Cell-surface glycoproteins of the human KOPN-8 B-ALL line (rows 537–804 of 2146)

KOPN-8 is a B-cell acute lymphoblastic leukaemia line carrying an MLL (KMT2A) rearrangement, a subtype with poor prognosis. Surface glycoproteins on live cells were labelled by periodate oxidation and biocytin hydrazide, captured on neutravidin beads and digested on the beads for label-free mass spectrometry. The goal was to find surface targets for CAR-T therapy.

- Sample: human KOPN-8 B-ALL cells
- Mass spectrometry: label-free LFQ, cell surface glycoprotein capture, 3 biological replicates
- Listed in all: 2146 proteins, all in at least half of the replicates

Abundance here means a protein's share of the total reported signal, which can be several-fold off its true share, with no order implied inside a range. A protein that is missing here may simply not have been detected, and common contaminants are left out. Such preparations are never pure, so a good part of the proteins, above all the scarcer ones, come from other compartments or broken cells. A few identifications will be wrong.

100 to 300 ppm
- ACTR1A Alpha-centractin; usual location: cytoplasm and cytoskeleton
- ACTR2 Actin-related protein 2; usual location: cytoplasm and cytoskeleton
- ADAR Double-stranded RNA-specific adenosine deaminase; usual location: cytoplasm and nucleus
- AHCTF1 Protein ELYS; usual location: cytoplasm and nucleus
- AIMP1 Aminoacyl tRNA synthase complex-interacting multifunctional protein 1; usual location: nucleus and cytoplasm
- ALDOA Fructose-bisphosphate aldolase A; usual location: cytoplasm and myofibril
- AP3B1 AP-3 complex subunit beta-1; usual location: cytoplasmic vesicle and clathrin-coated vesicle membrane
- AP3D1 AP-3 complex subunit delta-1; usual location: cytoplasm and Golgi
- APRT Adenine phosphoribosyltransferase; usual location: cytoplasm
- ARHGAP45 Rho GTPase-activating protein 45; usual location: cytoplasm and cell projection
- ARHGEF1 Rho guanine nucleotide exchange factor 1; usual location: cytoplasm and membrane
- ARL1 ADP-ribosylation factor-like protein 1; usual location: Golgi and membrane
- ARMT1 Damage-control phosphatase ARMT1
- ATP11B Phospholipid-transporting ATPase IF; usual location: recycling endosome membrane and early endosome
- ATP2B4 Plasma membrane calcium-transporting ATPase 4; usual location: cell membrane and cell projection
- ATP5PO ATP synthase peripheral stalk subunit OSCP, mitochondrial; usual location: mitochondrion
- ATP7A Copper-transporting ATPase 1; usual location: Golgi and cell membrane
- ATP8A1 Phospholipid-transporting ATPase IA; usual location: cytoplasmic vesicle and secretory vesicle
- AURKB Aurora kinase B; usual location: nucleus and chromosome
- BDH1 D-beta-hydroxybutyrate dehydrogenase, mitochondrial; usual location: mitochondrion
- BLTP1 Bridge-like lipid transfer protein family member 1; usual location: cell membrane and endoplasmic reticulum
- C16orf54 Transmembrane protein C16orf54; usual location: membrane
- C1QBP Complement component 1 Q subcomponent-binding protein, mitochondrial; usual location: mitochondrion and nucleus
- CAPZA1 F-actin-capping protein subunit alpha-1; usual location: cytoplasm and cytoskeleton
- CBX3 Chromobox protein homolog 3; usual location: nucleus
- CCT5 T-complex protein 1 subunit epsilon; usual location: cytoplasm and cytoskeleton
- CCT7 T-complex protein 1 subunit eta; usual location: cytoplasm
- CD33 Myeloid cell surface antigen CD33; usual location: cell membrane and peroxisome
- CD37 Leukocyte antigen CD37; usual location: cell membrane
- CD59 CD59 glycoprotein; usual location: cell membrane and secreted
- CD63 CD63 antigen; usual location: cell membrane and lysosome
- CD7 T-cell antigen CD7; usual location: membrane
- CDK2 Cyclin-dependent kinase 2; usual location: cytoplasm and cytoskeleton
- CDK6 Cyclin-dependent kinase 6; usual location: cytoplasm and nucleus
- CEBPZ CCAAT/enhancer-binding protein zeta; usual location: nucleus
- CHAMP1 Chromosome alignment-maintaining phosphoprotein 1; usual location: nucleus and chromosome
- CKAP5 Cytoskeleton-associated protein 5; usual location: cytoplasm and cytoskeleton
- CLEC2D C-type lectin domain family 2 member D; usual location: cell membrane and endoplasmic reticulum
- CLPX ATP-dependent clpX-like chaperone, mitochondrial; usual location: mitochondrion
- CNN2 Calponin-2
- CNOT1 CCR4-NOT transcription complex subunit 1; usual location: cytoplasm and p-body
- COPG2 Coatomer subunit gamma-2; usual location: cytoplasm and cytosol
- COX4I1 Cytochrome c oxidase subunit 4 isoform 1, mitochondrial; usual location: mitochondrion
- CUL4A Cullin-4A
- DCTN1 Dynactin subunit 1; usual location: cytoplasm and cytoskeleton
- DDX18 ATP-dependent RNA helicase DDX18; usual location: nucleus and nucleolus
- DDX19B ATP-dependent RNA helicase DDX19B; usual location: cytoplasm and nucleus
- DIAPH1 Protein diaphanous homolog 1; usual location: cell membrane and cell projection
- DLST Dihydrolipoyllysine-residue succinyltransferase component of 2-oxoglutarate dehydrogenase complex, mitochondrial; usual location: mitochondrion and nucleus
- DNAJA2 DnaJ homolog subfamily A member 2; usual location: membrane
- DNMT1 DNA (cytosine-5)-methyltransferase 1; usual location: nucleus
- DPM1 Dolichol-phosphate mannosyltransferase subunit 1; usual location: endoplasmic reticulum
- ECE1 Endothelin-converting enzyme 1; usual location: cell membrane
- EFHD2 EF-hand domain-containing protein D2; usual location: membrane raft
- EFNB1 Ephrin-B1; usual location: cell membrane and membrane raft
- EHD4 EH domain-containing protein 4; usual location: early endosome membrane and recycling endosome membrane
- EIF2S2 Eukaryotic translation initiation factor 2 subunit 2; usual location: cytoplasm and cytosol
- EIF3B Eukaryotic translation initiation factor 3 subunit B; usual location: cytoplasm and stress granule
- EIF3C/EIF3CL Eukaryotic translation initiation factor 3 subunit C; usual location: cytoplasm
- EIF3D Eukaryotic translation initiation factor 3 subunit D; usual location: cytoplasm
- EIF3E Eukaryotic translation initiation factor 3 subunit E; usual location: cytoplasm and nucleus
- EIF4A3 Eukaryotic initiation factor 4A-III; usual location: nucleus and cytoplasm
- EIF4G3 Eukaryotic translation initiation factor 4 gamma 3
- ENG Endoglin; usual location: cell membrane
- ERAP2 Endoplasmic reticulum aminopeptidase 2; usual location: endoplasmic reticulum
- ERGIC1 Endoplasmic reticulum-Golgi intermediate compartment protein 1; usual location: endoplasmic reticulum and Golgi
- ERLIN2 Erlin-2; usual location: endoplasmic reticulum
- ETFA Electron transfer flavoprotein subunit alpha, mitochondrial; usual location: mitochondrion
- F2RL3 Proteinase-activated receptor 4; usual location: cell membrane
- FAM171A2 Protein FAM171A2; usual location: membrane
- FANCI Fanconi anemia group I protein; usual location: nucleus and cytoplasm
- FARSB Phenylalanine--tRNA ligase beta subunit; usual location: cytoplasm
- FDXR NADPH:adrenodoxin oxidoreductase, mitochondrial; usual location: mitochondrion
- FPGS Folylpolyglutamate synthase, mitochondrial; usual location: mitochondrion and cytoplasm
- GALK1 Galactokinase
- GART Trifunctional purine biosynthetic protein adenosine-3
- GFPT1 Glutamine--fructose-6-phosphate aminotransferase [isomerizing] 1
- GLS Glutaminase kidney isoform, mitochondrial; usual location: mitochondrion and cytoplasm
- GNAS Guanine nucleotide-binding protein G(s) subunit alpha isoforms short; usual location: cell membrane
- GPM6A Neuronal membrane glycoprotein M6-a; usual location: cell membrane and cell projection
- H1-5 Histone H1.5; usual location: nucleus and chromosome
- HELLS Lymphoid-specific helicase; usual location: nucleus
- HLA-DPB1 HLA class II histocompatibility antigen, DP beta 1 chain; usual location: cell membrane and endoplasmic reticulum
- HLA-DQB1 HLA class II histocompatibility antigen, DQ beta 1 chain; usual location: cell membrane and endoplasmic reticulum
- HLA-E HLA class I histocompatibility antigen, alpha chain E; usual location: cell membrane and Golgi
- HMGB1 High mobility group protein B1; usual location: nucleus and chromosome
- HNRNPD Heterogeneous nuclear ribonucleoprotein D0; usual location: nucleus and cytoplasm
- HNRNPR Heterogeneous nuclear ribonucleoprotein R; usual location: nucleus and microsome
- HNRNPUL1 Heterogeneous nuclear ribonucleoprotein U-like protein 1; usual location: nucleus
- HSD17B12 Very-long-chain 3-oxoacyl-CoA reductase; usual location: endoplasmic reticulum
- HSPB1 Heat shock protein beta-1; usual location: cytoplasm and nucleus
- IARS2 Isoleucine--tRNA ligase, mitochondrial; usual location: mitochondrion
- ICOSLG ICOS ligand; usual location: cell membrane
- IDH3B Isocitrate dehydrogenase [NAD] subunit beta, mitochondrial; usual location: mitochondrion
- IFNAR1 Interferon alpha/beta receptor 1; usual location: cell membrane and late endosome
- IGF1R Insulin-like growth factor 1 receptor; usual location: cell membrane
- IKZF3 Zinc finger protein Aiolos; usual location: nucleus and cytoplasm
- IL10RB Interleukin-10 receptor subunit beta; usual location: membrane
- IL17RA Interleukin-17 receptor A; usual location: cell membrane and secreted
- IL7R Interleukin-7 receptor subunit alpha; usual location: cell membrane and secreted
- ILF3 Interleukin enhancer-binding factor 3; usual location: nucleus and nucleolus
- IRAG2 Inositol 1,4,5-triphosphate receptor associated 2; usual location: cytoplasm and endoplasmic reticulum
- KARS1 Lysine--tRNA ligase; usual location: cytoplasm and cytosol
- KIF22 Kinesin-like protein KIF22; usual location: nucleus and cytoplasm
- KPNA2 Importin subunit alpha-1; usual location: cytoplasm and nucleus
- LILRB4 Leukocyte immunoglobulin-like receptor subfamily B member 4; usual location: cell membrane
- LPXN Leupaxin; usual location: cytoplasm and cell junction
- LUC7L2 Putative RNA-binding protein Luc7-like 2; usual location: nucleus and nucleoplasm
- LYN Tyrosine-protein kinase Lyn; usual location: cell membrane and nucleus
- MACF1 Microtubule-actin cross-linking factor 1, isoforms 1/2/3/4/5; usual location: cytoplasm and cytoskeleton
- MACROH2A1 Core histone macro-H2A.1; usual location: nucleus and chromosome
- MAPRE2 Microtubule-associated protein RP/EB family member 2; usual location: cytoplasm and cytoskeleton
- MDN1 Midasin; usual location: nucleus and nucleolus
- MMS19 MMS19 nucleotide excision repair protein homolog; usual location: nucleus and cytoplasm
- MRPL16 Large ribosomal subunit protein uL16m; usual location: mitochondrion
- MRPS5 Small ribosomal subunit protein uS5m; usual location: mitochondrion
- MSN Moesin; usual location: cell membrane and cytoplasm
- MTA2 Metastasis-associated protein MTA2; usual location: nucleus
- MTCH2 Mitochondrial carrier homolog 2; usual location: mitochondrion
- MYH14 Myosin-14
- MYL12A/MYL12B Myosin regulatory light chain 12A
- MYO9B Unconventional myosin-IXb; usual location: cytoplasm and cell cortex
- MYORG Myogenesis-regulating glycosidase; usual location: nucleus and endoplasmic reticulum
- NCAPG Condensin complex subunit 3; usual location: nucleus and cytoplasm
- NCLN BOS complex subunit NCLN; usual location: endoplasmic reticulum
- NDUFA10 NADH dehydrogenase [ubiquinone] 1 alpha subcomplex subunit 10, mitochondrial; usual location: mitochondrion
- NDUFS1 NADH-ubiquinone oxidoreductase 75 kDa subunit, mitochondrial; usual location: mitochondrion
- NDUFS3 NADH dehydrogenase [ubiquinone] iron-sulfur protein 3, mitochondrial; usual location: mitochondrion
- NIBAN3 Protein Niban 3
- NOC3L Nucleolar complex protein 3 homolog; usual location: nucleus and nucleolus
- NOL9 Polynucleotide 5'-hydroxyl-kinase NOL9; usual location: nucleus and nucleolus
- NOP2 28S rRNA (cytosine(4447)-C(5))-methyltransferase; usual location: nucleus and nucleolus
- NUP160 Nuclear pore complex protein Nup160; usual location: nucleus and nuclear pore complex
- NUP214 Nuclear pore complex protein Nup214; usual location: nucleus and nuclear pore complex
- NUP85 Nuclear pore complex protein Nup85; usual location: nucleus and nuclear pore complex
- NUP98 Nuclear pore complex protein Nup98-Nup96; usual location: nucleus and nuclear pore complex
- ORAI1 Calcium release-activated calcium channel protein 1; usual location: cell membrane and basolateral cell membrane
- OSBPL8 Oxysterol-binding protein-related protein 8; usual location: endoplasmic reticulum and nucleus
- OXSR1 Serine/threonine-protein kinase OSR1; usual location: cytoplasm
- PBRM1 Protein polybromo-1; usual location: nucleus
- PCK2 Phosphoenolpyruvate carboxykinase [GTP], mitochondrial; usual location: mitochondrion
- PCMT1 Protein-L-isoaspartate(D-aspartate) O-methyltransferase; usual location: cytoplasm and cytosol
- PDIA6 Protein disulfide-isomerase A6; usual location: endoplasmic reticulum and cell membrane
- PDXDC1/PDXDC2P Pyridoxal-dependent decarboxylase domain-containing protein 1
- PELP1 Proline-, glutamic acid- and leucine-rich protein 1; usual location: nucleus and nucleolus
- PES1 Pescadillo homolog; usual location: nucleus and nucleolus
- PFKM ATP-dependent 6-phosphofructokinase, muscle type; usual location: cytoplasm
- PLXND1 Plexin-D1; usual location: cell membrane and cell projection
- PNN Pinin; usual location: nucleus and cell junction
- PODXL Podocalyxin; usual location: apical cell membrane and cell projection
- POLD1 DNA polymerase delta catalytic subunit; usual location: nucleus
- POLR2A DNA-directed RNA polymerase II subunit RPB1; usual location: nucleus and cytoplasm
- POLR2B DNA-directed RNA polymerase II subunit RPB2; usual location: nucleus
- PPA1 Inorganic pyrophosphatase; usual location: cytoplasm
- PPP1CB Serine/threonine-protein phosphatase PP1-beta catalytic subunit; usual location: cytoplasm and nucleus
- PPP2CA/PPP2CB Serine/threonine-protein phosphatase 2A catalytic subunit alpha isoform; usual location: cytoplasm and nucleus
- PPP2R1A Serine/threonine-protein phosphatase 2A 65 kDa regulatory subunit A alpha isoform; usual location: cytoplasm and nucleus
- PRDX2 Peroxiredoxin-2; usual location: cytoplasm
- PRKD2 Serine/threonine-protein kinase D2; usual location: cytoplasm and cell membrane
- PRNP Major prion protein; usual location: cell membrane and Golgi
- PRPF31 U4/U6 small nuclear ribonucleoprotein Prp31; usual location: nucleus and cajal body
- PSMC1 26S proteasome regulatory subunit 4; usual location: cytoplasm and nucleus
- PSMC2 26S proteasome regulatory subunit 7; usual location: cytoplasm
- PSMC3 26S proteasome regulatory subunit 6A; usual location: cytoplasm and nucleus
- PSMC6 26S proteasome regulatory subunit 10B; usual location: cytoplasm and nucleus
- PSMD2 26S proteasome non-ATPase regulatory subunit 2
- PTBP1 Polypyrimidine tract-binding protein 1; usual location: nucleus
- PTK2B Protein-tyrosine kinase 2-beta; usual location: cytoplasm and perinuclear region
- PUM3 Pumilio homolog 3; usual location: nucleus and nucleolus
- QARS1 Glutamine--tRNA ligase; usual location: cytoplasm and cytosol
- RAB10 Ras-related protein Rab-10; usual location: cytoplasmic vesicle membrane and Golgi
- RAB18 Ras-related protein Rab-18; usual location: endoplasmic reticulum and Golgi
- RAB1A Ras-related protein Rab-1A; usual location: Golgi and endoplasmic reticulum
- RAB2A Ras-related protein Rab-2A; usual location: endoplasmic reticulum and melanosome
- RAB43 Ras-related protein Rab-43; usual location: cytoplasmic vesicle and phagosome
- RAB5C Ras-related protein Rab-5C; usual location: cell membrane and early endosome membrane
- RAB6A/RAB6B Ras-related protein Rab-6A; usual location: Golgi and cytoplasmic vesicle
- RAB7A Ras-related protein Rab-7a; usual location: cytoplasmic vesicle and phagosome membrane
- RAB8A Ras-related protein Rab-8A; usual location: cell membrane and Golgi
- RAC1 Ras-related C3 botulinum toxin substrate 1; usual location: cell membrane and melanosome
- RAD21 Double-strand-break repair protein rad21 homolog; usual location: nucleus and chromosome
- RAD50 DNA repair protein RAD50; usual location: nucleus and chromosome
- RALY RNA-binding protein Raly; usual location: nucleus
- RAP1A Ras-related protein Rap-1A; usual location: cell membrane and cytoplasm
- RBM15 RNA-binding protein 15; usual location: nucleus and nucleoplasm
- RCC2 Protein RCC2; usual location: nucleus and nucleolus
- RCN2 Reticulocalbin-2; usual location: endoplasmic reticulum
- RELL1 RELT-like protein 1; usual location: cell membrane
- RFC1 Replication factor C subunit 1; usual location: nucleus
- RFC2 Replication factor C subunit 2; usual location: nucleus
- RFC3 Replication factor C subunit 3; usual location: nucleus
- RHOA Transforming protein RhoA; usual location: cell membrane and cytoplasm
- RHOG Rho-related GTP-binding protein RhoG; usual location: cell membrane
- RPL30 Large ribosomal subunit protein eL30; usual location: cytoplasm
- RPL31 Large ribosomal subunit protein eL31; usual location: cytoplasm
- RPS10/RPS10P5 Small ribosomal subunit protein eS10; usual location: cytoplasm and nucleus
- RRP12 RRP12-like protein; usual location: nucleus and nucleolus
- RRP1B Ribosomal RNA processing protein 1 homolog B; usual location: nucleus and nucleolus
- RUVBL2 RuvB-like 2; usual location: nucleus and nucleoplasm
- SCAMP3 Secretory carrier-associated membrane protein 3; usual location: membrane
- SCARF1 Scavenger receptor class F member 1; usual location: membrane
- SEC11A Signal peptidase complex catalytic subunit SEC11A; usual location: endoplasmic reticulum
- SEC16A Protein transport protein Sec16A; usual location: endoplasmic reticulum and Golgi
- SEPTIN1 Septin-1; usual location: cytoplasm and cytoskeleton
- SERBP1 SERPINE1 mRNA-binding protein 1; usual location: cytoplasm and nucleus
- SFPQ Splicing factor, proline- and glutamine-rich; usual location: nucleus and cytoplasm
- SLAMF6 SLAM family member 6; usual location: cell membrane
- SLC20A2 Sodium-dependent phosphate transporter 2; usual location: cell membrane and apical cell membrane
- SLC25A1 Tricarboxylate transport protein, mitochondrial; usual location: mitochondrion
- SLC25A12 Electrogenic aspartate/glutamate antiporter SLC25A12, mitochondrial; usual location: mitochondrion
- SLC26A2 Sulfate transporter; usual location: cell membrane and apical cell membrane
- SLC43A2 Large neutral amino acids transporter small subunit 4; usual location: cell membrane and basolateral cell membrane
- SLC6A3 Sodium-dependent dopamine transporter; usual location: cell membrane and cell projection
- SLFN11 Schlafen family member 11; usual location: nucleus and chromosome
- SND1 Staphylococcal nuclease domain-containing protein 1; usual location: cytoplasm and nucleus
- SNRNP70 U1 small nuclear ribonucleoprotein 70 kDa; usual location: nucleus and nucleoplasm
- SNRPD3 Small nuclear ribonucleoprotein Sm D3; usual location: cytoplasm and cytosol
- SNX2 Sorting nexin-2; usual location: early endosome membrane and cell projection
- SON Protein SON; usual location: nucleus
- SPG7 Mitochondrial inner membrane m-AAA protease component paraplegin; usual location: mitochondrion
- SPPL2B Signal peptide peptidase-like 2B; usual location: cell membrane and Golgi
- SPTAN1 Spectrin alpha chain, non-erythrocytic 1; usual location: cytoplasm and cytoskeleton
- SPTBN1 Spectrin beta chain, non-erythrocytic 1; usual location: cytoplasm and cytoskeleton
- SRP72 Signal recognition particle subunit SRP72; usual location: cytoplasm and endoplasmic reticulum
- SRRM1 Serine/arginine repetitive matrix protein 1; usual location: nucleus
- SRSF3 Serine/arginine-rich splicing factor 3; usual location: nucleus and cytoplasm
- SRSF7 Serine/arginine-rich splicing factor 7; usual location: nucleus and cytoplasm
- SSR4 Translocon-associated protein subunit delta; usual location: endoplasmic reticulum
- SSRP1 FACT complex subunit SSRP1; usual location: nucleus and nucleolus
- STAT1 Signal transducer and activator of transcription 1-alpha/beta; usual location: cytoplasm and nucleus
- TEX10 Testis-expressed protein 10; usual location: nucleus and nucleoplasm
- TGFBR1 TGF-beta receptor type-1; usual location: cell membrane and cell junction
- TKT Transketolase
- TMC6 Transmembrane channel-like protein 6; usual location: endoplasmic reticulum and Golgi
- TMEM165 Putative divalent cation/proton antiporter TMEM165; usual location: Golgi
- TMEM263 Transmembrane protein 263; usual location: membrane
- TMEM33 Transmembrane protein 33; usual location: endoplasmic reticulum and melanosome
- TMPO Lamina-associated polypeptide 2, isoform alpha; usual location: nucleus and chromosome
- TNPO1 Transportin-1; usual location: cytoplasm and nucleus
- TNPO3 Transportin-3; usual location: nucleus and cytoplasm
- TOP1 DNA topoisomerase 1; usual location: nucleus and nucleolus
- TOP3A DNA topoisomerase 3-alpha; usual location: mitochondrion
- TPR Nucleoprotein TPR; usual location: nucleus and nuclear pore complex
- TRAP1 Heat shock protein 75 kDa, mitochondrial; usual location: mitochondrion
- TRIP13 Pachytene checkpoint protein 2 homolog
- TRPM2 Transient receptor potential cation channel subfamily M member 2; usual location: cell membrane and perikaryon
- TRPM7 Transient receptor potential cation channel subfamily M member 7; usual location: cell membrane and cytoplasmic vesicle membrane
- TTYH3 Protein tweety homolog 3; usual location: cell membrane
- TUBB3 Tubulin beta-3 chain; usual location: cytoplasm and cytoskeleton
- TUBB6 Tubulin beta-6 chain; usual location: cytoplasm and cytoskeleton
- TUBG1/TUBG2 Tubulin gamma-1 chain; usual location: cytoplasm and cytoskeleton
- TUBGCP2 Gamma-tubulin complex component 2; usual location: cytoplasm and cytoskeleton
- U2AF1 Splicing factor U2AF 35 kDa subunit; usual location: nucleus
- UBA1 Ubiquitin-like modifier-activating enzyme 1; usual location: cytoplasm and mitochondrion
- UBASH3B Ubiquitin-associated and SH3 domain-containing protein B; usual location: cytoplasm and nucleus
- UBR4 E3 ubiquitin-protein ligase UBR4; usual location: cytoplasm and cytoskeleton
- UFL1 E3 UFM1-protein ligase 1; usual location: endoplasmic reticulum and cytoplasm
- UNC45A Protein unc-45 homolog A; usual location: cytoplasm and perinuclear region
- USP9X Ubiquitin carboxyl-terminal hydrolase 9X; usual location: cytoplasm and cytosol
- VAV1 Proto-oncogene vav
- VCP Transitional endoplasmic reticulum ATPase; usual location: cytoplasm and cytosol
- VPS13C Intermembrane lipid transfer protein VPS13C; usual location: mitochondrion and lipid droplet
- XPO7 Exportin-7; usual location: cytoplasm and nucleus
- XPOT Exportin-T; usual location: nucleus and cytoplasm
- YWHAE 14-3-3 protein epsilon; usual location: nucleus and cytoplasm
- YWHAZ 14-3-3 protein zeta/delta; usual location: cytoplasm and melanosome
- ZNF326 DBIRD complex subunit ZNF326; usual location: nucleus
- ZNF512 Zinc finger protein 512; usual location: nucleus